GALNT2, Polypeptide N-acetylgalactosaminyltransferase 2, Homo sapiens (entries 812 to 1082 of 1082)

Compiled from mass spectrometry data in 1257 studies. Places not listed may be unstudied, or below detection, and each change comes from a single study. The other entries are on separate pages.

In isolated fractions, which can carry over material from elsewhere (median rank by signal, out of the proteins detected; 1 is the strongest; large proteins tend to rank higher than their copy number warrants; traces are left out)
MM.1S cells, cell surface | #510 of 2900 (1 study)
pancreatic cancer cells, culture medium | #350 of 1300 (1 study)
HCT116 cells, culture medium | #470 of 2400 (2 studies, 440 to 510)
SH-SY5Y cells, cell surface | #470 of 2300 (1 study)
Ewing sarcoma xenograft tumors, plasma membrane (Homo sapiens with Mus musculus) | #420 of 1800 (1 study)
brain microvascular endothelial cells, extracellular vesicles | #530 of 2900 (1 study)
colorectal cancer organoids, culture medium | #600 of 3700 (1 study)
HEK293 cells, mitochondria | #560 of 3100 (6 studies, 140 to 850)
A549 cells, late endosomes (Homo sapiens with Influenza A virus) | #870 of 7200 (1 study)
K562 cells, mitochondria soluble fraction | #490 of 2200 (1 study)
pancreatic stellate cells, culture medium | #490 of 2100 (1 study)
Huh7 cells, cytoplasm | #840 of 5700 (1 study)
N/TERT keratinocytes, cell surface | #590 of 2800 (1 study)
HepG2 cells, mitochondria | #460 of 1700 (1 study)
NCCIT cells, membranes | #660 of 3400 (1 study)
U2OS cells, mitochondria-enriched membranes | #720 of 3900 (1 study)
SH-SY5Y cells, plasma membrane | #790 of 4600 (1 study)
RKO cells, culture medium | #550 of 2200 (1 study)
HEK293T cells, lysosomes | #620 of 2700 (1 study)
kidney organoids, cellular fraction | #770 of 4100 (1 study)
U2OS cells, chromatin | #780 of 4100 (2 studies, 580 to 980)
16HBE14o- cells, microvesicles | #770 of 3800 (1 study)
U2OS cells, nucleus | #700 of 3100 (1 study)
MDA-MB-231 cells, membranes | #860 of 4300 (1 study)
MDA-MB-231 cells, nucleus | #900 of 4600 (1 study)
colorectal cancer cell lines, culture medium | #840 of 4100 (1 study)
RS4;11 cells, cell surface | #690 of 2600 (1 study)
fibroblasts, mitochondria-enriched membranes | #750 of 3100 (1 study)
iPSC-derived astrocytes, extracellular vesicles (Homo sapiens with JC polyomavirus) | #820 of 3600 (1 study)
IMR-90 cells, soluble fraction | #1100 of 7100 (1 study)
NGP cells, plasma membrane | #1000 of 5500 (1 study)
SH-SY5Y cells, mitochondria | #770 of 3000 (1 study)
K562 cells, NP-40-soluble fraction | #1000 of 5400 (1 study)
IMR-90 cells, insoluble fraction | #1200 of 7300 (1 study)
AMO-1 cells, cell surface | #840 of 3400 (1 study)
HCT116 cells, nucleus | #990 of 4700 (1 study)
Huh7 cells, nucleus | #960 of 4200 (1 study)
vascular smooth muscle cells, extracellular vesicles | #950 of 3900 (1 study)
NCI-H358 cells in decellularized lung scaffold, extracellular matrix extract (Homo sapiens with Rattus norvegicus) | #840 of 3000 (1 study)
liver, microsomes | #980 of 3800 (1 study)
neuroblastoma xenograft, plasma membrane | #1000 of 4300 (1 study)
U2OS cells, mitochondrial membranes | #1000 of 3600 (1 study)
LAPC-4 cells, extracellular vesicles | #1300 of 5600 (1 study)
kidney organoids, extracellular matrix | #1000 of 3500 (1 study)
retina, RIPA buffer extract | #1200 of 4600 (1 study)
HEK293 cells, soluble fraction | #1200 of 4300 (1 study)
HEK293F cells, nucleus | #1300 of 5100 (1 study)

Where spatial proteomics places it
Golgi apparatus | U2OS cells, MRC-5 cells, fibroblasts, THP-1 cells, iNeurons, CFBE41o- cells
golgi apparatus | liver, HEK293 cells, SGBS adipocytes, THP-1 cells, CFBE41o- cells

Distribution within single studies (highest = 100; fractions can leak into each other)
biliary tract cancer cell lines 100, upper aerodigestive tract cancer cell lines 84, central nervous system cancer cell lines 67, kidney cancer cell lines 67, down to bone cancer cell lines 24
hCMEC/D3 cells plasma membrane 100, hCMEC/D3 cells crude membranes 73, HBMEC/ciB cells plasma membrane 40, HBMEC/ciB cells crude membranes 39
fractions of HEK293 cells: whole 100, cytosol 85, crude membranes 41, plasma membrane 6
BT-549 cells 100, HCC70 cells 76, HCC1937 cells 72, HCC1954 cells 68, down to SK-BR-3 cells 29
MDA-MB-157 cells 100, CAL-51 cells 80, BT-20 cells 74, HCC38 cells 74, down to HCC1419 cells 41
BT-549 cells 100, MDA-MB-231 cells 73, HCC1937 cells 65, HCC1599 cells 60, down to SUM185PE cells 44
hepatocytes 100, hepatic stellate cells 94, liver sinusoidal endothelial cells 33, Kupffer cells 27
foreskin fibroblasts 100, induced pluripotent stem cells 53, embryoid bodies 48
induced pluripotent stem cells 100, HT-29 cells 69, RKO cells 31
foreskin fibroblasts 100, embryonic stem cells 53, embryoid bodies 50
foreskin fibroblasts 100, embryonic stem cells 58, embryoid bodies 51
A-498 cells 100, Caki-1 cells 56, ACHN cells 50, ECRF24 cells 44, down to Caki-2 cells 7
SUP-B15 cells cell surface 100, BV-173 cells cell surface 47, SEM cells cell surface 41, TOM-1 cells cell surface 27, down to KOPN-8 cells cell surface 4
U-937 cells 100, SKM-1 cells 99, HL-60 cells 87, RS4;11 cells 83, down to MOLM-13 cells 9
SK-MEL-3 cells 100, A375 cells 76, G-361 cells 70, RPMI-7951 cells 43, down to SK-MEL-1 cells 9
697 cells 100, SUP-B15 cells 80, MOLT-13 cells 80, ALL-SIL cells 76, down to MOLT-16 cells 28
TT cells 100, SU.86.86 cells 80, KYSE-270 cells 50, COR-L24 cells 5
foreskin fibroblasts 100, embryonic stem cells 25, 2102Ep cells 17
fractions of trophectoderm stem cells: nanovesicles 100, whole 63, extracellular vesicles 13
Jurkat cells 100, SK-N-AS cells 91, CAL-33 cells 66, HEK293T cells 41
RPE1 cells 100, U2OS cells 65, HEK293T cells 38, HCT116 cells 21
HLF cells 100, PLC/PRF/5 cells 77, SNU-387 cells 71, SNU-182 cells 70, down to HuH-1 cells 25
NCI-H1975 cells 100, SK-MEL-2 cells 67, LPS141 cells 58, K562 cells 51, down to MCF7 cells 27
SW1990 cells 100, PANC-1 cells 72, AsPC-1 cells 66, HPAC cells 63, down to Panc 10.05 cells 34
A549 cells 100, Jurkat cells 83, HepG2 cells 79, GAMG cells 65, down to RKO cells 8
HLF cells 100, PLC/PRF/5 cells 77, SNU-387 cells 70, SNU-182 cells 70, down to HuH-1 cells 25
NCI-H1975 cells culture medium 100, NCI-H1437 cells culture medium 90, NCI-H23 cells culture medium 27
astrocytes 100, GIN28 cells 79, GIN8 cells 42, GIN31 cells 17
JHOC-5 cells 100, CaOV3 cells 72, NIH:OVCAR-3 cells 72, A2780 cells 57, down to OVSAHO cells 45
BT-549 cells 100, MCF10A cells 76, MDA-MB-231 cells 48
fractions of HEK293T cells: REEP5-positive ER membrane vesicles 100, microsomes 46, whole 13
fractions of HEK293T cells: SEC61b-positive ER membrane vesicles 100, microsomes 68, whole 38
fractions of MDA-MB-231 cells: motile vesicles 100, large extracellular vesicles 63, blebbisomes 33, small extracellular vesicles 19

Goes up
6 Gy irradiation (48 h) vs untreated, in PBRM1 knockout cells — human 1BR3-hTERT immortalized fibroblasts — 1.5x (n=2)
adrenocortical tumour vs normal adrenal tissue — adrenal gland tissue from children — 1.6x (n=32)
EBV infection (2 days) vs uninfected — primary B cells isolated from human peripheral blood and cultured — 1.5x (n=3)
EBV infection (4 days) vs uninfected — primary B cells isolated from human peripheral blood and cultured — 1.4x (n=3)
EBV infection (7 days) vs uninfected — primary B cells isolated from human peripheral blood and cultured — 1.9x (n=3)
EBV infection (14 days) vs uninfected — primary B cells isolated from human peripheral blood and cultured — 2.5x (n=3)
EBV infection (28 days) vs uninfected — primary B cells isolated from human peripheral blood and cultured — 2.4x (n=3)
ARDS vs healthy control — sorted CD14++CD16- classical blood monocytes of adults — 4.7x (n=4)
adipogenic differentiation (14 days) vs undifferentiated — human bone marrow-derived mesenchymal stromal cells expanded in culture — 2.8x (n=5)
triple-negative breast tumor vs matched adjacent non-tumor tissue — surgically resected breast tissue from patients with triple-negative breast cancer — 3x (n=9)
tazemetostat vs DMSO, wild-type HIV-1 infection — human CD4+ T cells infected in vitro with wild-type HIV-1 — 1.7x (n=6)
development group (neonates and infants) vs children and adults — brain microvessels isolated from post-mortem human cortex — 1.8x (n=10)
doxycycline-induced EWSR1-FLI1 knockdown vs untreated — human CHLA-10 Ewing sarcoma cells with doxycycline-inducible EWSR1-FLI1 shRNA — 1.5x (n=3)
1% O2 vs 20% O2 for 7 days — primary human coronary artery endothelial cells cultured for 7 days — 1.6x (n=5)
FBL knockdown vs scrambled control, 96 h — cultured human cells — 1.7x (n=3)
rosiglitazone vs solvent control — adipocytes differentiated in culture from stromal vascular fraction cells of human subcutaneous adipose tissue — 1.7x (n=7)
Barrett's esophagus vs normal esophagus — esophageal biopsies from humans — 6.4x (n=5)
10 uM niclosamide vs DMSO — human foreskin fibroblasts (HFF) — quantified only in Niclosamide 10 (n=3, technical repeats)
YRDC knockdown vs control knockdown, both in high threonine medium — human GSC456 glioblastoma stem cells — 1.6x (n=4)
gefitinib-resistant HCC827/GR vs parental HCC827 — human HCC827 lung adenocarcinoma cells — 1.6x (n=3)
GTPBP8 knockout vs wild type — mitochondria isolated from human HEK293 cells — 1.5x (n=3)
ATP5F1B knockout vs wild type — human HEK293 cells — 1.9x (n=3)
MARCHF6 knockout vs non-targeting control — human HEK293T cells — 1.6x (n=3)
day 12 of hepatogenic differentiation vs day 0 undifferentiated — human induced pluripotent stem cells undergoing hepatogenic differentiation — 2.1x (n=4)
day 12 of HC3X differentiation vs day 0 undifferentiated — human induced pluripotent stem cells undergoing hepatogenic differentiation — 1.5x (n=4)
venetoclax-azacitidine resistant subline vs parental — human HL-60 acute myeloid leukemia cells — 1.6x (n=4)
PHLDA1 silencing vs control shRNA — human IMR-32 neuroblastoma cells stably transduced with shRNA lentivirus — 1.7x (n=5)
induced hepatocytes vs iPSCs, both control — induced hepatocytes differentiated from human iPSCs in culture vs human induced pluripotent stem cells — 1.7x (n=5)
ATG12 knockout vs wild type — day-12 induced neurons derived from human H9 embryonic stem cells — 1.6x (n=3)
ATG12 knockout vs wild type — human H9 embryonic stem cell-derived induced neurons at day 20 of differentiation — 1.4x (n=4)
day 60 vs day 5 of maturation, wild type — human iPSC-derived cardiomyocytes — 2.7x (n=3)
day 60 vs day 5 of maturation, cTnC D65A mutant — human iPSC-derived cardiomyocytes — 2.2x (n=3)
iPSC-derived endothelial cells (day 21) vs undifferentiated iPSCs — human iPSC-derived endothelial cells vs human induced pluripotent stem cells — 2.3x (n=3)
day 17 of differentiation vs day 0 — human induced pluripotent stem cells differentiated into keratinocytes in culture — 1.7x (n=5)
day 13 of differentiation vs day 0 iPSCs — human Ff-I01 iPSCs differentiated into hepatocyte-like cells in 2D culture — 2.4x (n=3)
day 17 of differentiation vs day 0 iPSCs — human Ff-I01 iPSCs differentiated into hepatocyte-like cells in 2D culture — 5.8x (n=2)
day 21 of differentiation vs day 0 iPSCs — human Ff-I01 iPSCs differentiated into hepatocyte-like cells in 2D culture — 4.3x (n=3)
ATP6V1E1 knockdown vs non-targeting control — lysosomes isolated by Lyso-IP from human K562 CRISPRi cells (total lysosomal extract) — 1.6x (n=3)
50 µM forskolin (24 h) vs ethanol solvent control — human KGN granulosa tumor cells — 1.7x (n=3)
PUM2 siRNA vs non-targeting siRNA — human KGN granulosa tumor cells — 1.5x (n=3)
hypoxia (1% O2, 48 h) vs normoxia at day 20 — iPSC-derived kidney organoids at day 20 of differentiation — 1.7x (n=4)
TGF-β1 (48 h) vs untreated — culture medium of human kidney PDGFRβ+ mesenchymal cells — 1.5x (n=3)
TGF-β1 (72 h) vs untreated — culture medium of human kidney PDGFRβ+ mesenchymal cells — 1.5x (n=3)
TGF-β1 (96 h) vs untreated — culture medium of human kidney PDGFRβ+ mesenchymal cells — 1.4x (n=3)
hepatocellular carcinoma tumor vs adjacent non-tumor tissue — liver tissue from patients with hepatocellular carcinoma — 2x (n=124)
severe alcohol-related hepatitis vs healthy liver — RIPA-soluble protein fraction of human liver tissue — 1.7x (n=11)
severe alcohol-related hepatitis vs alcohol-related cirrhosis — RIPA-soluble protein fraction of human liver tissue — 2.2x (n=12)
compound T (48 h) vs DMSO — human LNCaP cells — 2.2x (n=3)
lung tumor vs normal tumor-adjacent tissue — lung tissue of non-small cell lung cancer patients — 1.8x (n=25)
CL1-5 cell line vs CL1-0 cell line — membrane proteins from human lung adenocarcinoma cell lines — 1.8x (n=3)
M1 macrophages vs monocytes — monocyte-derived myeloid cells from healthy human blood donors vs monocytes from healthy human blood donors — 1.7x (n=3)
TGF-β1 (10 days) vs untreated — human MCF10A cells — 1.6x (n=2)
tamoxifen-resistant (TAMR) vs parental, both serum-starved and unstimulated — human MCF7 breast cancer cells — 2.1x (n=3)
tamoxifen-resistant (TAMR) cells with 4-hydroxytamoxifen vs parental cells in normal medium — human MCF7 breast cancer cells — 1.5x (n=3)
cisplatin-resistant vs cisplatin-sensitive — human MDA-MB-231 triple-negative breast cancer cells — 2x (n=3)
cisplatin-resistant vs cisplatin-sensitive — human MDA-MB-231 triple-negative breast cancer cells — 1.9x (n=3)
palbociclib (7 days) vs DMSO, in serum-containing medium — human MDA-MB-231 breast cancer cells — 1.8x (n=2)
palbociclib (7 days) vs DMSO, serum-free medium for the last 24 h — human MDA-MB-231 breast cancer cells — 1.7x (n=3)
IGF1 supplementation vs none, day 7 of differentiation — primary human myotubes differentiated in culture from skeletal muscle myoblasts in serum-free medium — 1.8x (n=4)
IGF1 supplementation vs none, day 8 of differentiation — primary human myotubes differentiated in culture from skeletal muscle myoblasts in serum-free medium — 1.5x (n=4)
HPV8-E7 wild type vs empty vector — culture supernatant of human N/TERT keratinocytes grown on fibronectin — 1.6x (n=6)
PC3 prostate cancer cells vs benign RWPE-1 cells, both in MEM — human PC3 prostate cancer cells vs human RWPE-1 benign prostate epithelial cells — 1.5x (n=3)
cisplatin-induced drug-resistant cells vs parental — single human PC3 prostate cancer cells — 1.7x (n=72)
IL-1β priming vs unprimed — conditioned medium of placenta-derived mesenchymal stromal cells from human donors — 1.6x (n=3)
48 h after enzymatic dissociation vs undissociated monolayer — human induced pluripotent stem cell-derived retinal pigment epithelium monolayers — 1.9x (n=3)
palbociclib alone (enlarged) vs palbociclib plus Torin1 for 6 days — human RPE1 cells arrested in G1 with palbociclib — 1.5x (n=3)
retinoic acid (7 days) vs vehicle — human SH-SY5Y neuroblastoma cells — quantified only in RA 7 d (n=3)
differentiated vs undifferentiated, wild type — human SH-SY5Y neuroblastoma cells — 1.6x (n=3)
FT671 vs DMSO, undifferentiated — human SH-SY5Y neuroblastoma cells — 1.6x (n=3)
retinoic acid in 10% FBS for 6 days vs undifferentiated — human SH-SY5Y neuroblastoma cells — 2.5x (n=3)
retinoic acid in 3% FBS for 6 days vs undifferentiated — human SH-SY5Y neuroblastoma cells — 2.6x (n=3)
FB23-2 (8 µM, 24 h) vs DMSO — patient-derived SU-DIPGXIII diffuse midline glioma cells — 2.8x (n=3)
oxaliplatin vs untreated, both with OGT knockdown — human SW620 colorectal cancer cells — 5.3x (n=3)
chronic vs acute stimulation at day 6 — in vitro stimulated primary human T cells — 2.2x (n=3)
chronic vs acute stimulation at day 8 — in vitro stimulated primary human T cells — 3.2x (n=3)
PMA-differentiated M0 macrophages vs undifferentiated THP-1 monocytes — PMA-differentiated human THP-1 macrophages vs human THP-1 cells — 3.9x (n=3)
2% DMSO vs N2B27 medium without DMSO — human naive pluripotent stem cells differentiated in 2D culture toward trophectoderm — 2x
DON vs untreated — human U937 promonocytic cells — 1.3x (n=3)
TBXT-inhibiting DARPin D4 vs control DARPin E3_5, both with non-targeting sgRNA — human UM-Chor1 chordoma cells expressing Cas9 — 1.8x (n=3)
1 nM R1881 for 28 h vs DMSO — human VCaP prostate cancer cells after 2 days in hormone-deprived medium — 1.5x (n=3)

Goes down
22Rv1 prostate cancer cells vs benign RWPE-1 cells, both in MEM — human 22Rv1 prostate cancer cells vs human RWPE-1 benign prostate epithelial cells — 1.6x (n=3)
BRAF inhibitor-resistant vs sensitive A375 cells — human A375 melanoma cells — 1.7x (n=3)
SARS-CoV-2 infection vs mock — primary human brain astrocytes cultured from healthy cortical tissue — 1.7x (n=3)
HIV-1 and SARS-CoV-2 co-infection vs mock — primary human brain astrocytes cultured from healthy cortical tissue — 1.6x (n=3)
24 h after induction vs uninduced, both DMSO vehicle — chromatin fraction of human BLaER1 cells — 2.4x (n=3)
SARS-CoV-2 infection (24 h) vs mock — human Calu-3 cells — 1.4x (n=3)
STBD1 siRNA knockdown vs control siRNA — human clear cell renal cell carcinoma (ccRCC) cell line cells — 1.7x (n=3)
subarachnoid hemorrhage vs control — cerebrospinal fluid from human patients — 1.9x (n=4)
14 days of differentiation (PBS) vs undifferentiated — human neural stem cells differentiated in culture for 14 days vs human neural stem cells in culture — 1.6x (n=3)
30 days of differentiation vs undifferentiated stem cells — human neocortex-derived neuroepithelial stem cell cultures — 2.6x (n=3)
60 days of differentiation vs undifferentiated stem cells — human neocortex-derived neuroepithelial stem cell cultures — 1.8x (n=3)
90 days of differentiation vs undifferentiated stem cells — human neocortex-derived neuroepithelial stem cell cultures — 2.5x (n=3)
STIL vs FOXJ1-negative epithelium — laser-microdissected epithelial cells from human fallopian tube lesions and high-grade serous carcinoma — 1.6x (n=8)
invasive carcinoma vs FOXJ1-negative epithelium — laser-microdissected epithelial cells from human fallopian tube lesions and high-grade serous carcinoma — 1.5x (n=6)
HNF4A DNA-binding domain deletion vs wild type, at day 16 — immature hepatocytes (day 16 of differentiation) derived from human embryonic stem cells — 2.4x (n=4)
PRMT6 knockout vs none, both in JMJD5 knockout cells — human HepG2 cells — 1.6x (n=3)
day 7 vs day 0 of differentiation — human imBMEP-A immortalized bone marrow erythroid progenitor cells — 2x (n=8)
aneurysm tissue without thrombus vs control aorta — infrarenal abdominal aorta tissue from human adults — 2.9x (n=5)
day 7 of neuronal differentiation vs undifferentiated iPSCs — human KOLF2.1J iPSCs differentiated into neurons in culture — 1.7x (n=5)
day 10 of neuronal differentiation vs undifferentiated iPSCs — human KOLF2.1J iPSCs differentiated into neurons in culture — 2.4x (n=5)
day 14 of neuronal differentiation vs undifferentiated iPSCs — human KOLF2.1J iPSCs differentiated into neurons in culture — 2.8x (n=5)
day 21 of neuronal differentiation vs undifferentiated iPSCs — human KOLF2.1J iPSCs differentiated into neurons in culture — 2.7x (n=5)
day 28 of neuronal differentiation vs undifferentiated iPSCs — human KOLF2.1J iPSCs differentiated into neurons in culture — 2.8x (n=5)
day 3 vs day 0 of doxycycline-induced NGN3 differentiation — human NGN3-inducible iPSC-derived neurons (NGN3m line) differentiated in culture — 1.7x (n=3)
apical-out suspension culture vs Matrigel culture, both in differentiation medium for 6 days — human jejunal enteroids derived from adult stem cells — 1.8x (n=4)
day 34 vs day 22 of differentiation — kidney organoids differentiated from human induced pluripotent stem cells — 2.4x (n=3)
differentiation day 1 (24 h) vs proliferating myoblasts (day -1) — immortalized human KM155C25 skeletal muscle satellite cells — 1.4x (n=3)
differentiation day 2 (48 h) vs proliferating myoblasts (day -1) — immortalized human KM155C25 skeletal muscle satellite cells — 1.4x (n=3)
day 15 of differentiation vs day 0, wild type — human LUHMES cells differentiated towards neurons in culture — 1.7x (n=3)
MDA-MB-231 triple-negative breast cancer cells vs non-tumorigenic MCF-10A cells — human MDA-MB-231 breast cancer cells vs human MCF-10A breast epithelial cells — 1.5x (n=9)
CPYPP (10 µM, 24 h) vs untreated — human MDA-MB-435 cells — 1.7x (n=2)
pancreatoblastoma vs normal — formalin-fixed paraffin-embedded pancreas tissue from people — 1.8x (n=9)
SHP099 vs DMSO — conditioned medium of human pancreatic stellate cells — 2x (n=3)
STAU1 knockdown vs control — human RD embryonal rhabdomyosarcoma cells — 2x (n=3)
periprosthetic joint infection vs non-infectious arthroplasty failure — sonicate fluid from arthroplasty components removed at revision surgery from people — 2.5x (n=24)
SW620 vs SW480 cells — human SW620 colorectal adenocarcinoma cells vs human SW480 colorectal adenocarcinoma cells — 1.5x (n=3)
BAP1 overexpression vs control, after syncytiotrophoblast differentiation — syncytiotrophoblasts differentiated in culture from human trophoblast stem cells — 1.6x (n=3)
DYRK1A knockdown (doxycycline 72 h) vs same cells without doxycycline — human U251 glioblastoma cells carrying doxycycline-inducible shRNA — 1.6x (n=3)
DYRK1A shRNA vs scramble control, both with doxycycline for 72 h — human U251 glioblastoma cells carrying doxycycline-inducible shRNA — 1.6x (n=3)
32 °C vs 37 °C in non-silencing control cells — human U-2 OS osteosarcoma cells — 1.6x (n=4)
32 °C vs 37 °C in CPSF6 knockdown cells — human U-2 OS osteosarcoma cells — 1.8x (n=4)
H2O2 (20 min) vs untreated — chromatin fraction of human U2OS cells — 1.7x (n=4)
H2O2 (60 min) vs untreated — chromatin fraction of human U2OS cells — 1.7x (n=4)
IDN-6556 added to TNF plus Smac mimetic (7 h) — culture supernatant of human U937 cells — 4.7x (n=4)

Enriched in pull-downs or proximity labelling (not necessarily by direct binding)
HA-EDEM2 pull-down vs empty vector pull-down — anti-HA pull-downs from human A375 melanoma cells — 20x (n=3)
FLAG-PLIN5 pull-down vs FLAG-β-Gal pull-down — anti-FLAG pull-downs from human AC16 cardiomyocytes — quantified only in PLIN5 wt IP (n=3)
FLAG-PLIN5(Δ461-463) pull-down vs FLAG-β-Gal pull-down — anti-FLAG pull-downs from human AC16 cardiomyocytes — quantified only in PLIN5 Δ461-463 IP (n=3)
full-length MKLP2-GFP pull-down vs GFP alone — GFP pull-downs from human cells — quantified only in MKLP2 full-length (n=3)
x-alk-TA probe with UV vs without UV — neutravidin pull-downs of clicked probe-labeled proteins from human epithelial cancer cells — 6.1x (n=4)
V5-MOSPD2 pull-down vs untagged control pull-down — anti-V5 nanobody pull-downs from Toxoplasma gondii ME49-infected human foreskin fibroblasts — quantified only in V5-MOSPD2 bait (n=2)
CD47 pull-down vs control vector — anti-HA pull-downs from human glioblastoma cells — 3.5x (n=3)
HA lysosome IP vs FLAG control IP, both DMSO-treated — lysosome immunoprecipitates (LysoIP, HA-tagged) from patient-derived glioblastoma stem-like cells vs FLAG-tag control immunoprecipitates from patient-derived glioblastoma stem-like cells — 8.6x (n=4)
HA lysosome IP vs FLAG control IP, both mepazine-treated — lysosome immunoprecipitates (LysoIP, HA-tagged) from patient-derived glioblastoma stem-like cells vs FLAG-tag control immunoprecipitates from patient-derived glioblastoma stem-like cells — 8.4x (n=4)
GFP-METTL9 pull-down vs GFP alone — GFP-Trap pull-downs from human HEK-293 T-REx Flp-In cells — quantified only in GFP-METTL9 (n=3)
RIPK2-miniTurbo pull-down vs GFP-miniTurbo, both DMSO — streptavidin pull-downs of miniTurbo proximity labelling in human Flp-In T-REx 293 cells — 2.2x (n=3)
HA-ACKR3 pull-down vs empty plasmid mock pull-down — anti-HA pull-downs from human HEK293T cells transiently transfected with plasmid — 5x (n=3)
TMEM192-3xHA vs TMEM192-2xFLAG IP, in parental cells — lysosome immunoprecipitations from human 293T cells expressing tagged TMEM192 — 9.1x (n=4)
TMEM192-3xHA vs TMEM192-2xFLAG IP, in TECPR2 mutant cells — lysosome immunoprecipitations from human 293T cells expressing tagged TMEM192 — 6.4x (n=4)
GPER1-APEX2 proximity labelling vs APEX2-NES control — streptavidin pull-downs of biotinylated proteins from human HEK293T cells transiently expressing APEX2 fusion proteins — 19x (n=3)
GPER1-APEX2 with estradiol vs APEX2-NES control — streptavidin pull-downs of biotinylated proteins from human HEK293T cells transiently expressing APEX2 fusion proteins — 19x (n=3)
PLD3-FLAG pull-down vs untagged PLD3 control — anti-FLAG pull-downs from human HEK293T cells co-expressing PLD3 and FICD — 10x (n=3)
mEGFP-SEC22B pull-down vs mEGFP alone pull-down — GFP-Trap pull-downs from lentivirally transduced human HUVECs — 7.8x (n=3)
Kv1.3-TurboID fusion pull-down vs non-TurboID control pull-down — streptavidin pull-downs of biotinylated proteins from human Jurkat T cells — 9.8x (n=3)
NDP52 IP vs control IP, both irradiated — human Group 3 medulloblastoma cells — 2.4x (n=3)
TLR7 probe vs IgG control — streptavidin pull-downs of cell-surface proximity-labelled human MEL562 melanoma cells — 8.3x (n=3)
OB-b3 probe vs parent compound OB-b alone — streptavidin-type (NeutrAvidin) enrichment of probe-labelled proteins from human SJSA-1 cells — 4.3x (n=4)
probe PP-2 vs parent compound without probe — biotin-neutravidin enrichments of photo-crosslinked, clicked proteins from human SJSA-1 osteosarcoma cells — 4.3x (n=4)
Cav-1 pull-down vs IgG isotype control pull-down — anti-Cav-1 pull-downs from human XG-21 myeloma cells vs anti-IgG isotype control pull-downs from human XG-21 myeloma cells — quantified only in Cav-1 IP (n=5)

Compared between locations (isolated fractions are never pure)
embryonal carcinoma cells vs foreskin fibroblasts — Homo sapiens — 5.2x lower (n=3)
late vs early endosomes, infected without amphotericin B — Homo sapiens A549 cells — 5.2x lower (n=3)
primary adipocytes vs stromal vascular fraction — Homo sapiens — 2.4x lower (n=7)
blood outgrowth endothelial cells vs umbilical vein endothelial cells, both untreated — Homo sapiens — 1.9x higher (n=3)
CAF secretome vs colorectal cancer cell secretome — Homo sapiens culture medium — 1.3x higher (n=9)
cancer-associated fibroblasts vs cancer cell lines — Homo sapiens — 2.1x higher (n=3)
membrane/organelle fraction vs cytosol, resting cells — Homo sapiens CD4+ T cells — 6.2x higher (n=3)
extracellular vesicles vs input CSF — Homo sapiens cerebrospinal fluid — 2.2x lower (n=2, technical repeats)
supermeres vs extracellular vesicle pellet, 2D culture — conditioned medium of human DiFi colorectal cancer cells — 2.5x higher (n=3)
supermeres vs extracellular vesicle pellet, 3D culture — conditioned medium of human DiFi colorectal cancer cells — 9.7x higher (n=3)
embryonic stem cells vs foreskin fibroblasts — Homo sapiens — 4x lower (n=3)
fibroblasts vs embryonic stem cells — Homo sapiens — 1.8x higher (n=3)
fibroblastic foci vs IPF alveoli — laser-capture microdissected formalin-fixed lung tissue from humans — 4.4x lower (n=12)
fibroblasts vs iPSCs — Homo sapiens — 1.9x higher (n=3)
foreskin fibroblasts vs H9 embryonic stem cells — Homo sapiens — 1.9x higher (n=3)
foreskin fibroblasts vs HS980 embryonic stem cells — Homo sapiens — 1.7x higher (n=3)
nuclear vs cytoplasmic fraction, mock-infected — Homo sapiens foreskin fibroblasts — 6.5x higher (n=3)
HBMEC/ciB vs hCMEC/D3 plasma membrane — Homo sapiens plasma membrane — 2.5x lower (n=3)
plasma membrane vs whole cell lysate — Homo sapiens HEK293 cells — 19x lower (n=3)
nuclear fraction vs cytoplasmic fraction — Homo sapiens HEK293F cells — 6x higher (n=4)
microsomes vs cell lysate — human HEK293T cells expressing cleavable epitope-tagged REEP5 — 3.1x higher (n=3)
microsomes vs cell lysate — human HEK293T cells expressing cleavable epitope-tagged SEC61b — 1.7x higher (n=3)
HT-29 cells vs iPSCs — Homo sapiens — 1.4x lower (n=3)
Huh-7 Lunet hepatoma cells vs HEK293 cells — Homo sapiens — 1.7x higher (n=4)
hiPS cells vs HEK293 cells, both carrying inducible KRAB-dCas9 — Homo sapiens — 2.3x higher (n=3)
neurites vs somata, wild-type ZNF804A — Homo sapiens iPSC-derived cortical neurons — 2x lower (n=5)
100,000 g pellet vs 10,000 g pellet — extracellular vesicles from conditioned medium of human Jurkat cells — 1.8x higher (n=3)
CD44-negative GLAST-negative oligodendrocyte-like cells vs CD44-positive GLAST-positive astrocyte-like cells — sorted cells of the IDH1-mutant astrocytoma-derived line LGG275 after growth factor withdrawal — 1.7x lower (n=3)
liver sinusoidal endothelial cells vs hepatocytes — Homo sapiens — 3x lower (n=3)
MCF-7 vs HEK293 cells — Homo sapiens — 1.9x lower (n=3)
MoVes vs small EVs — extracellular vesicles from human MDA-MB-231 breast cancer cells — 5.4x higher (n=3)
monocytes vs CD8+ T cells — Homo sapiens — quantified only in Monocytes (n=4)
nucleus vs whole cell input — human neural stem cells — 1.6x lower (n=4)
nucleus vs cytosol — human neural stem cells — 1.6x lower (n=4)
hSYN1::dTomato+ neurons vs SOX2::EGFP+ progenitors at day 40 — Homo sapiens — 1.5x lower (n=3)
islets vs exocrine tissue, non-pregnant — Homo sapiens — 1.7x lower (n=6)
stroma vs tumor epithelium — Homo sapiens — 1.9x lower (n=15)
RKO cells vs iPSCs — Homo sapiens — 3.2x lower (n=3)
SCC-25 cells vs HSC-6 cells — Homo sapiens — 2.1x higher (n=3)
extracellular vesicles vs whole cell lysate — Homo sapiens trophectoderm stem cells — 4.4x lower (n=6)

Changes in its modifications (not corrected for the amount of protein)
S551 phosphorylation (Q10471): 10% serum (10 min) vs untreated — human cardiac myocytes (HCM) in culture — 4.6x lower (n=4)